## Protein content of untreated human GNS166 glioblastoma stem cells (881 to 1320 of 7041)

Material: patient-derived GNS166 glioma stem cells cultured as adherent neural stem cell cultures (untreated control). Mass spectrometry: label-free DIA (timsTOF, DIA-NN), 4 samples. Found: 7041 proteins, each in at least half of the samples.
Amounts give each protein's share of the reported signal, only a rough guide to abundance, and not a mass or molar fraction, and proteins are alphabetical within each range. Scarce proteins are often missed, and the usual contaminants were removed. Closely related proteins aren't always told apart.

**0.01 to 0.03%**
- AASDHPPT (L-aminoadipate-semialdehyde dehydrogenase-phosphopantetheinyl transferase)
- ABCF2 (ATP-binding cassette sub-family F member 2)
- ACADM (Medium-chain specific acyl-CoA dehydrogenase, mitochondrial)
- ACAT1 (Acetyl-CoA acetyltransferase, mitochondrial)
- ACOT8 (Acyl-coenzyme A thioesterase 8)
- ACP2 (Lysosomal acid phosphatase)
- ACSL1 (Long-chain-fatty-acid--CoA ligase 1)
- ACSL4 (Long-chain-fatty-acid--CoA ligase 4)
- ADAR (Double-stranded RNA-specific adenosine deaminase)
- ADSS2 (Adenylosuccinate synthetase isozyme 2)
- AGK (Acylglycerol kinase, mitochondrial)
- AGPS (Alkyldihydroxyacetonephosphate synthase, peroxisomal)
- AHCYL1 (S-adenosylhomocysteine hydrolase-like protein 1)
- AK2 (Adenylate kinase 2, mitochondrial)
- AK3 (GTP:AMP phosphotransferase AK3, mitochondrial)
- AKR7A2 (Aflatoxin B1 aldehyde reductase member 2)
- ALDH1B1 (Aldehyde dehydrogenase X, mitochondrial)
- ALDH2 (Aldehyde dehydrogenase, mitochondrial)
- ALDH3A2 (Aldehyde dehydrogenase family 3 member A2)
- ALDH7A1 (Alpha-aminoadipic semialdehyde dehydrogenase)
- ALDH9A1 (4-trimethylaminobutyraldehyde dehydrogenase)
- ALG3 (Dol-P-Man:Man(5)GlcNAc(2)-PP-Dol alpha-1,3-mannosyltransferase)
- ANXA11 (Annexin A11)
- ANXA7 (Annexin A7)
- AP1B1 (AP-1 complex subunit beta-1)
- AP2A2 (AP-2 complex subunit alpha-2)
- AP2M1 (AP-2 complex subunit mu)
- AP3B1 (AP-3 complex subunit beta-1)
- AP3D1 (AP-3 complex subunit delta-1)
- AP3M1 (AP-3 complex subunit mu-1)
- APOO (MICOS complex subunit MIC26)
- ARF6 (ADP-ribosylation factor 6)
- ARFGEF2 (Brefeldin A-inhibited guanine nucleotide-exchange protein 2)
- ARHGAP1 (Rho GTPase-activating protein 1)
- ARL1 (ADP-ribosylation factor-like protein 1)
- ARL8B (ADP-ribosylation factor-like protein 8B)
- ARMCX3 (Armadillo repeat-containing X-linked protein 3)
- ARPC5 (Actin-related protein 2/3 complex subunit 5)
- ARPC5L (Actin-related protein 2/3 complex subunit 5-like protein)
- ASAH1 (Acid ceramidase)
- ASNS (Asparagine synthetase [glutamine-hydrolyzing])
- ASPH (Aspartyl/asparaginyl beta-hydroxylase)
- ATL3 (Atlastin-3)
- ATP1B1 (Sodium/potassium-transporting ATPase subunit beta-1)
- ATP5F1D (ATP synthase F(1) complex subunit delta, mitochondrial)
- ATXN10 (Ataxin-10)
- BAX (Apoptosis regulator BAX)
- BCL2L1 (Bcl-2-like protein 1)
- BCLAF1 (Bcl-2-associated transcription factor 1)
- BDH1 (D-beta-hydroxybutyrate dehydrogenase, mitochondrial)
- BRIX1 (Ribosome biogenesis protein BRX1 homolog)
- BTAF1 (TATA-binding protein-associated factor 172)
- BUD31 (Protein BUD31 homolog)
- C11orf98 (Uncharacterized protein C11orf98)
- C1QBP (Complement component 1 Q subcomponent-binding protein, mitochondrial)
- CAB39 (Calcium-binding protein 39)
- CAD (Multifunctional protein CAD)
- CALM1/CALM2/CALM3 (Calmodulin-1)
- CAT (Catalase)
- CBX5 (Chromobox protein homolog 5)
- CCAR2 (Cell cycle and apoptosis regulator protein 2)
- CCDC47 (PAT complex subunit CCDC47)
- CCDC86 (Coiled-coil domain-containing protein 86)
- CD59 (CD59 glycoprotein)
- CDC37 (Hsp90 co-chaperone Cdc37)
- CDK2 (Cyclin-dependent kinase 2)
- CDK4 (Cyclin-dependent kinase 4)
- CEND1 (Cell cycle exit and neuronal differentiation protein 1)
- CHD4 (Chromodomain-helicase-DNA-binding protein 4)
- CHMP4B (Charged multivesicular body protein 4b)
- CLIC4 (Chloride intracellular channel protein 4)
- CLPTM1 (Putative lipid scramblase CLPTM1)
- CLPX (ATP-dependent clpX-like chaperone, mitochondrial)
- CNIH4 (Protein cornichon homolog 4)
- CNP (2',3'-cyclic-nucleotide 3'-phosphodiesterase)
- COA3 (Cytochrome c oxidase assembly factor 3 homolog, mitochondrial)
- COL11A1 (Collagen alpha-1(XI) chain)
- COL6A1 (Collagen alpha-1(VI) chain)
- COPE (Coatomer subunit epsilon)
- COPS2 (COP9 signalosome complex subunit 2)
- COPS5 (COP9 signalosome complex subunit 5)
- CORO1B (Coronin-1B)
- CPOX (Oxygen-dependent coproporphyrinogen-III oxidase, mitochondrial)
- CPSF3 (Cleavage and polyadenylation specificity factor subunit 3)
- CSDE1 (Cold shock domain-containing protein E1)
- CSNK1A1 (Casein kinase I isoform alpha)
- CSNK2A2 (Casein kinase II subunit alpha')
- CSNK2B (Casein kinase II subunit beta)
- CSRP1 (Cysteine and glycine-rich protein 1)
- CYFIP1 (Cytoplasmic FMR1-interacting protein 1)
- DAD1 (Dolichyl-diphosphooligosaccharide--protein glycosyltransferase subunit DAD1)
- DARS2 (Aspartate--tRNA ligase, mitochondrial)
- DAZAP1 (DAZ-associated protein 1)
- DBNL (Drebrin-like protein)
- DCTN1 (Dynactin subunit 1)
- DDAH1 (N(G),N(G)-dimethylarginine dimethylaminohydrolase 1)
- DDX56 (Probable ATP-dependent RNA helicase DDX56)
- DERL1 (Derlin-1)
- DHCR7 (7-dehydrocholesterol reductase)
- DHX30 (ATP-dependent RNA helicase DHX30)
- DIAPH1 (Protein diaphanous homolog 1)
- DKC1 (H/ACA ribonucleoprotein complex subunit DKC1)
- DLG1 (Disks large homolog 1)
- DNAJC7 (DnaJ homolog subfamily C member 7)
- DNPEP (Aspartyl aminopeptidase)
- DRG1 (Developmentally-regulated GTP-binding protein 1)
- DTD1 (D-aminoacyl-tRNA deacylase 1)
- DUSP12 (Dual specificity protein phosphatase 12)
- DYNC1LI1 (Cytoplasmic dynein 1 light intermediate chain 1)
- EBP (3-beta-hydroxysteroid-Delta(8),Delta(7)-isomerase)
- ECE1 (Endothelin-converting enzyme 1)
- EED (Polycomb protein EED)
- EEF1E1 (Eukaryotic translation elongation factor 1 epsilon-1)
- EFHD2 (EF-hand domain-containing protein D2)
- EHD2 (EH domain-containing protein 2)
- EIF1AX (Eukaryotic translation initiation factor 1A, X-chromosomal)
- EIF2A (Eukaryotic translation initiation factor 2A)
- EIF2AK2 (Interferon-induced, double-stranded RNA-activated protein kinase)
- EIF3D (Eukaryotic translation initiation factor 3 subunit D)
- EIF3G (Eukaryotic translation initiation factor 3 subunit G)
- EIF3I (Eukaryotic translation initiation factor 3 subunit I)
- ELAC2 (Zinc phosphodiesterase ELAC protein 2)
- EMC1 (ER membrane protein complex subunit 1)
- EMC3 (ER membrane protein complex subunit 3)
- EMG1 (Ribosomal RNA small subunit methyltransferase NEP1)
- ENO2 (Gamma-enolase)
- EPB41L2 (Band 4.1-like protein 2)
- EPHX1 (Epoxide hydrolase 1)
- EPRS1 (Bifunctional glutamate/proline--tRNA ligase)
- ERAP1 (Endoplasmic reticulum aminopeptidase 1)
- ERLIN2 (Erlin-2)
- ETFA (Electron transfer flavoprotein subunit alpha, mitochondrial)
- EXOSC6 (Exosome complex component MTR3)
- FAHD2A (Oxaloacetate tautomerase FAHD2A, mitochondrial)
- FAM3C (Protein FAM3C)
- FAM50A (Protein FAM50A)
- FAM98A (Protein FAM98A)
- FAM98B (Protein FAM98B)
- FARSA (Phenylalanine--tRNA ligase alpha subunit)
- FERMT2 (Fermitin family homolog 2)
- FHL1 (Four and a half LIM domains protein 1)
- FLOT1 (Flotillin-1)
- FLOT2 (Flotillin-2)
- FMR1 (Fragile X messenger ribonucleoprotein 1)
- FUCA1 (Tissue alpha-L-fucosidase)
- GAMT (Guanidinoacetate N-methyltransferase)
- GAPVD1 (GTPase-activating protein and VPS9 domain-containing protein 1)
- GCN1 (Stalled ribosome sensor GCN1)
- GEMIN5 (Gem-associated protein 5)
- GLB1 (Beta-galactosidase)
- GLG1 (Golgi apparatus protein 1)
- GLRX3 (Glutaredoxin-3)
- GLS (Glutaminase kidney isoform, mitochondrial)
- GMPPB (Mannose-1-phosphate guanylyltransferase catalytic subunit beta)
- GNA11 (Guanine nucleotide-binding protein subunit alpha-11)
- GNPDA1 (Glucosamine-6-phosphate deaminase 1)
- GNS (N-acetylglucosamine-6-sulfatase)
- GORASP2 (Golgi reassembly-stacking protein 2)
- GOSR1 (Golgi SNAP receptor complex member 1)
- GPC4 (Glypican-4)
- GPS1 (COP9 signalosome complex subunit 1)
- GPX1 (Glutathione peroxidase 1)
- GSN (Gelsolin)
- GSPT1 (Eukaryotic peptide chain release factor GTP-binding subunit ERF3A)
- GSS (Glutathione synthetase)
- GSTM2 (Glutathione S-transferase Mu 2)
- GTPBP4 (GTP-binding protein 4)
- GUSB (Beta-glucuronidase)
- HACD2 (Very-long-chain (3R)-3-hydroxyacyl-CoA dehydratase 2)
- HACD3 (Very-long-chain (3R)-3-hydroxyacyl-CoA dehydratase 3)
- HADH (Hydroxyacyl-coenzyme A dehydrogenase, mitochondrial)
- HARS1 (Histidine--tRNA ligase, cytoplasmic)
- HEATR1 (HEAT repeat-containing protein 1)
- HMGCS1 (Hydroxymethylglutaryl-CoA synthase, cytoplasmic)
- HMOX2 (Heme oxygenase 2)
- HNRNPH2 (Heterogeneous nuclear ribonucleoprotein H2)
- HNRNPH3 (Heterogeneous nuclear ribonucleoprotein H3)
- HSPBP1 (Hsp70-binding protein 1)
- IARS2 (Isoleucine--tRNA ligase, mitochondrial)
- IDH1 (Isocitrate dehydrogenase [NADP] cytoplasmic)
- IER3IP1 (Immediate early response 3-interacting protein 1)
- IGF2R (Cation-independent mannose-6-phosphate receptor)
- IGFBP7 (Insulin-like growth factor-binding protein 7)
- ILK (Scaffold protein ILK)
- IMPDH2 (Inosine-5'-monophosphate dehydrogenase 2)
- IPO9 (Importin-9)
- ISOC1 (Isochorismatase domain-containing protein 1)
- ITGB4 (Integrin beta-4)
- JMJD6 (Bifunctional arginine demethylase and lysyl-hydroxylase JMJD6)
- KARS1 (Lysine--tRNA ligase)
- KAT2A (Histone acetyltransferase KAT2A)
- KDM1A (Lysine-specific histone demethylase 1A)
- KIF2A (Kinesin-like protein KIF2A)
- KIF4A (Chromosome-associated kinesin KIF4A)
- KPNA6 (Importin subunit alpha-7)
- KTN1 (Kinectin)
- KYAT3 (Kynurenine--oxoglutarate transaminase 3)
- LAS1L (Ribosomal biogenesis protein LAS1L)
- LASP1 (LIM and SH3 domain protein 1)
- LDAH (Lipid droplet-associated hydrolase)
- LETM1 (Mitochondrial proton/calcium exchanger protein)
- LGALS3 (Galectin-3)
- LIMA1 (LIM domain and actin-binding protein 1)
- LMAN1 (Protein ERGIC-53)
- LONP1 (Lon protease homolog, mitochondrial)
- LPCAT2 (Lysophosphatidylcholine acyltransferase 2)
- LSS (Lanosterol synthase)
- MAGED2 (Melanoma-associated antigen D2)
- MANF (Mesencephalic astrocyte-derived neurotrophic factor)
- MAP1A (Microtubule-associated protein 1A)
- MAP1LC3A (Microtubule-associated protein 1 light chain 3 alpha)
- MAPK14 (Mitogen-activated protein kinase 14)
- MAT2B (Methionine adenosyltransferase 2 subunit beta)
- MBNL1 (Muscleblind-like protein 1)
- MCCC2 (Methylcrotonoyl-CoA carboxylase beta chain, mitochondrial)
- MCM6 (DNA replication licensing factor MCM6)
- MCTS1 (Malignant T-cell-amplified sequence 1)
- ME2 (NAD-dependent malic enzyme, mitochondrial)
- MEST (Mesoderm-specific transcript homolog protein)
- METAP2 (Methionine aminopeptidase 2)
- MKI67 (Proliferation marker protein Ki-67)
- MOGS (Mannosyl-oligosaccharide glucosidase)
- MPC2 (Mitochondrial pyruvate carrier 2)
- MRE11 (Double-strand break repair protein MRE11)
- MRPL12 (Large ribosomal subunit protein bL12m)
- MRPL15 (Large ribosomal subunit protein uL15m)
- MRPS17 (Small ribosomal subunit protein uS17m)
- MRPS18A (Large ribosomal subunit protein mL66)
- MRPS18B (Small ribosomal subunit protein mS40)
- MRPS27 (Small ribosomal subunit protein mS27)
- MSMO1 (Methylsterol monooxygenase 1)
- MT-ATP8 (ATP synthase F(0) complex subunit 8)
- MT-CO2 (Cytochrome c oxidase subunit 2)
- MT-CYB (Cytochrome b)
- MTA2 (Metastasis-associated protein MTA2)
- MTDH (Protein LYRIC)
- MTHFD1L (Monofunctional C1-tetrahydrofolate synthase, mitochondrial)
- MX1 (Interferon-induced GTP-binding protein Mx1)
- MYBBP1A (Myb-binding protein 1A)
- MYH10 (Myosin-10)
- MYL9 (Myosin regulatory light polypeptide 9)
- MYO1B (Unconventional myosin-Ib)
- NAGK (N-acetyl-D-glucosamine kinase)
- NCAPG (Condensin complex subunit 3)
- NCKAP1 (Nck-associated protein 1)
- NCLN (BOS complex subunit NCLN)
- NDUFA13 (NADH dehydrogenase [ubiquinone] 1 alpha subcomplex subunit 13)
- NDUFA4 (Cytochrome c oxidase subunit NDUFA4)
- NDUFAB1 (Acyl carrier protein, mitochondrial)
- NDUFS2 (NADH dehydrogenase [ubiquinone] iron-sulfur protein 2, mitochondrial)
- NELFCD (Negative elongation factor C/D)
- NF2 (Merlin)
- NHERF1 (Na(+)/H(+) exchange regulatory cofactor NHE-RF1)
- NHLRC2 (NHL repeat-containing protein 2)
- NMT1 (Glycylpeptide N-tetradecanoyltransferase 1)
- NNMT (Nicotinamide N-methyltransferase)
- NOP2 (28S rRNA (cytosine(4447)-C(5))-methyltransferase)
- NOP56 (Nucleolar protein 56)
- NRDC (Nardilysin)
- NSF (Vesicle-fusing ATPase)
- NSFL1C (NSFL1 cofactor p47)
- NT5DC2 (5'-nucleotidase domain-containing protein 2)
- NT5DC3 (5'-nucleotidase domain-containing protein 3)
- NUCB2 (Nucleobindin-2)
- NUDT21 (Cleavage and polyadenylation specificity factor subunit 5)
- NUP155 (Nuclear pore complex protein Nup155)
- NUP188 (Nucleoporin NUP188)
- NUP210 (Nuclear pore membrane glycoprotein 210)
- NUP214 (Nuclear pore complex protein Nup214)
- NUP93 (Nuclear pore complex protein Nup93)
- OPA1 (Dynamin-like GTPase OPA1, mitochondrial)
- OSBPL11 (Oxysterol-binding protein-related protein 11)
- OSBPL3 (Oxysterol-binding protein-related protein 3)
- OSBPL9 (Oxysterol-binding protein-related protein 9)
- OTUB1 (Ubiquitin thioesterase OTUB1)
- P3H1 (Prolyl 3-hydroxylase 1)
- PABPC4 (Polyadenylate-binding protein 4)
- PDHB (Pyruvate dehydrogenase E1 component subunit beta, mitochondrial)
- PDS5A (Sister chromatid cohesion protein PDS5 homolog A)
- PES1 (Pescadillo homolog)
- PHAX (Phosphorylated adapter RNA export protein)
- PITRM1 (Presequence protease, mitochondrial)
- PLAA (Phospholipase A-2-activating protein)
- PLD3 (5'-3' exonuclease PLD3)
- PLOD1 (Procollagen-lysine,2-oxoglutarate 5-dioxygenase 1)
- PLOD2 (Procollagen-lysine,2-oxoglutarate 5-dioxygenase 2)
- PMPCA (Mitochondrial-processing peptidase subunit alpha)
- POLD1 (DNA polymerase delta catalytic subunit)
- POLDIP2 (Polymerase delta-interacting protein 2)
- POP1 (Ribonucleases P/MRP protein subunit POP1)
- PPIF (Peptidyl-prolyl cis-trans isomerase F, mitochondrial)
- PPP2R5D (Serine/threonine-protein phosphatase 2A 56 kDa regulatory subunit delta isoform)
- PRAF2 (PRA1 family protein 2)
- PRCP (Lysosomal Pro-X carboxypeptidase)
- PRKAA1 (5'-AMP-activated protein kinase catalytic subunit alpha-1)
- PRKACB (cAMP-dependent protein kinase catalytic subunit beta)
- PRKAR2A (cAMP-dependent protein kinase type II-alpha regulatory subunit)
- PRPF6 (Pre-mRNA-processing factor 6)
- PRPS1 (Ribose-phosphate pyrophosphokinase 1)
- PRRC2C (Protein PRRC2C)
- PSMA3 (Proteasome subunit alpha type-3)
- PSMB2 (Proteasome subunit beta type-2)
- PSMC4 (26S proteasome regulatory subunit 6B)
- PSMC5 (26S proteasome regulatory subunit 8)
- PSMC6 (26S proteasome regulatory subunit 10B)
- PSMD5 (26S proteasome non-ATPase regulatory subunit 5)
- PSMD8 (26S proteasome non-ATPase regulatory subunit 8)
- PSME2 (Proteasome activator complex subunit 2)
- PSME3 (Proteasome activator complex subunit 3)
- PSMF1 (Proteasome inhibitor PI31 subunit)
- PSPC1 (Paraspeckle component 1)
- PTPN11 (Tyrosine-protein phosphatase non-receptor type 11)
- PUF60 (Poly(U)-binding-splicing factor PUF60)
- PUM1 (Pumilio homolog 1)
- PURA (Transcriptional activator protein Pur-alpha)
- PURB (Transcriptional regulator protein Pur-beta)
- PYCR2 (Pyrroline-5-carboxylate reductase 2)
- PYGL (Glycogen phosphorylase, liver form)
- RAB6A (Ras-related protein Rab-6A)
- RABL6 (Rab-like protein 6)
- RAD23B (UV excision repair protein RAD23 homolog B)
- RANGAP1 (Ran GTPase-activating protein 1)
- RAP1B (Ras-related protein Rap-1b)
- RBBP4 (Histone-binding protein RBBP4)
- RCN1 (Reticulocalbin-1)
- RECQL (ATP-dependent DNA helicase Q1)
- RFC4 (Replication factor C subunit 4)
- RIC8A (Chaperone Ric-8A)
- RIOX2 (Ribosomal oxygenase 2)
- RNPEP (Aminopeptidase B)
- RO60 (RNA-binding protein RO60)
- RP2 (Protein XRP2)
- RPL38 (Large ribosomal subunit protein eL38)
- RPL7L1 (Ribosomal protein uL30-like)
- RPP38 (Ribonuclease P protein subunit p38)
- RRAGC (Ras-related GTP-binding protein C)
- RRM1 (Ribonucleoside-diphosphate reductase large subunit)
- RRP12 (RRP12-like protein)
- SAFB (Scaffold attachment factor B1)
- SAMHD1 (Deoxynucleoside triphosphate triphosphohydrolase SAMHD1)
- SAR1A (Small COPII coat GTPase SAR1A)
- SCAF4 (SR-related and CTD-associated factor 4)
- SCRIB (Protein scribble homolog)
- SCRN1 (Secernin-1)
- SDHA (Succinate dehydrogenase [ubiquinone] flavoprotein subunit, mitochondrial)
- SDHC (Succinate dehydrogenase cytochrome b560 subunit, mitochondrial)
- SEC11A (Signal peptidase complex catalytic subunit SEC11A)
- SEC24C (Protein transport protein Sec24C)
- SEC61A1 (Protein transport protein Sec61 subunit alpha isoform 1)
- SEPTIN2 (Septin-2)
- SF3A1 (Splicing factor 3A subunit 1)
- SGTA (Small glutamine-rich tetratricopeptide repeat-containing protein alpha)
- SH3GL1 (Endophilin-A2)
- SH3PXD2B (SH3 and PX domain-containing protein 2B)
- SLAIN2 (SLAIN motif-containing protein 2)
- SLC16A1 (Monocarboxylate transporter 1)
- SLC1A5 (Neutral amino acid transporter B(0))
- SLC29A1 (Equilibrative nucleoside transporter 1)
- SMAD2 (Mothers against decapentaplegic homolog 2)
- SMARCA5 (SWI/SNF-related matrix-associated actin-dependent regulator of chromatin subfamily A member 5)
- SMARCC2 (SWI/SNF complex subunit SMARCC2)
- SNRNP40 (U5 small nuclear ribonucleoprotein 40 kDa protein)
- SNRPA (U1 small nuclear ribonucleoprotein A)
- SNRPD1 (Small nuclear ribonucleoprotein Sm D1)
- SNX1 (Sorting nexin-1)
- SNX18 (Sorting nexin-18)
- SOX2 (Transcription factor SOX-2)
- SRP19 (Signal recognition particle 19 kDa protein)
- SRP54 (Signal recognition particle subunit SRP54)
- SRP72 (Signal recognition particle subunit SRP72)
- SRPRA (Signal recognition particle receptor subunit alpha)
- SRPRB (Signal recognition particle receptor subunit beta)
- SRRM2 (Serine/arginine repetitive matrix protein 2)
- SRRT (Serrate RNA effector molecule homolog)
- SSB (Lupus La protein)
- STAT3 (Signal transducer and activator of transcription 3)
- STAU1 (Double-stranded RNA-binding protein Staufen homolog 1)
- STIM1 (Stromal interaction molecule 1)
- STK3 (Serine/threonine-protein kinase 3)
- STRAP (Serine-threonine kinase receptor-associated protein)
- SUCLG1 (Succinate--CoA ligase [ADP/GDP-forming] subunit alpha, mitochondrial)
- SUCLG2 (Succinate--CoA ligase [GDP-forming] subunit beta, mitochondrial)
- SYPL1 (Synaptophysin-like protein 1)
- TACO1 (Translational activator of cytochrome c oxidase 1)
- TAF15 (TATA-binding protein-associated factor 2N)
- TAP2 (Antigen peptide transporter 2)
- TARDBP (TAR DNA-binding protein 43)
- TCOF1 (Treacle protein)
- TFRC (Transferrin receptor protein 1)
- THEM6 (Protein THEM6)
- THOP1 (Thimet oligopeptidase)
- TM9SF3 (Transmembrane 9 superfamily member 3)
- TMBIM6 (Bax inhibitor 1)
- TMCO1 (Calcium load-activated calcium channel)
- TMED4 (Transmembrane emp24 domain-containing protein 4)
- TMED9 (Transmembrane emp24 domain-containing protein 9)
- TMEM70 (Transmembrane protein 70, mitochondrial)
- TMOD3 (Tropomodulin-3)
- TMT1A (Thiol S-methyltransferase TMT1A)
- TMX2 (Thioredoxin-related transmembrane protein 2)
- TMX3 (Protein disulfide-isomerase TMX3)
- TOR1AIP1 (Torsin-1A-interacting protein 1)
- TPR (Nucleoprotein TPR)
- TPT1 (Translationally-controlled tumor protein)
- TRA2A (Transformer-2 protein homolog alpha)
- TRIP13 (Pachytene checkpoint protein 2 homolog)
- TTC1 (Tetratricopeptide repeat protein 1)
- TUBB6 (Tubulin beta-6 chain)
- TWF2 (Twinfilin-2)
- TXLNA (Alpha-taxilin)
- U2AF1 (Splicing factor U2AF 35 kDa subunit)
- UAP1 (UDP-N-acetylhexosamine pyrophosphorylase)
- UBA2 (SUMO-activating enzyme subunit 2)
- UBAP2L (Ubiquitin-associated protein 2-like)
- UBE2D3/UBE2D2 (Ubiquitin-conjugating enzyme E2 D3)
- UBE2H (Ubiquitin-conjugating enzyme E2 H)
- UBE2I (SUMO-conjugating enzyme UBC9)
- UBE2N (Ubiquitin-conjugating enzyme E2 N)
- UBE2Z (Ubiquitin-conjugating enzyme E2 Z)
- UBXN7 (UBX domain-containing protein 7)
- UCHL5 (Ubiquitin carboxyl-terminal hydrolase isozyme L5)
- UGDH (UDP-glucose 6-dehydrogenase)
- UGGT1 (UDP-glucose:glycoprotein glucosyltransferase 1)
- UHRF1 (E3 ubiquitin-protein ligase UHRF1)
- UPF1 (Regulator of nonsense transcripts 1)
- UQCRFS1 (Cytochrome b-c1 complex subunit Rieske, mitochondrial)
- USP14 (Ubiquitin carboxyl-terminal hydrolase 14)
- USP5 (Ubiquitin carboxyl-terminal hydrolase 5)
- USP9X (Ubiquitin carboxyl-terminal hydrolase 9X)
- VAPB (Vesicle-associated membrane protein-associated protein B/C)
- VPS26A (Vacuolar protein sorting-associated protein 26A)
- VPS33A (Vacuolar protein sorting-associated protein 33A)
- WDR77 (Methylosome protein WDR77)
- WDR82 (WD repeat-containing protein 82)
- XPNPEP1 (Xaa-Pro aminopeptidase 1)
- YBX3 (Y-box-binding protein 3)
- YIPF5 (Protein YIPF5)
- YWHAH (14-3-3 protein eta)
- ZNF326 (DBIRD complex subunit ZNF326)
- ZYX (Zyxin)